# PF3D7_1013600, Uncharacterized protein in Plasmodium falciparum

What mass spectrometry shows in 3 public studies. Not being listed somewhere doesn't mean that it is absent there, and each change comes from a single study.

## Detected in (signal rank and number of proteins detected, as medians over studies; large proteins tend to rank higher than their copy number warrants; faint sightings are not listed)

gametocytes | #1100 of 4300 (1 study)
cultured cells | #1900 of 3800 (2 studies, 1600 to 2200)
asexual blood stage (Plasmodium falciparum with Homo sapiens) | #2400 of 5900 (1 study)

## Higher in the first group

GD1 knockout vs wild type, day 3 [Plasmodium falciparum gametocytes in cultured human red blood cells]: 1.6-fold (n=5)
GD1 knockout vs wild type, day 5 [Plasmodium falciparum gametocytes in cultured human red blood cells]: 1.5-fold (n=5)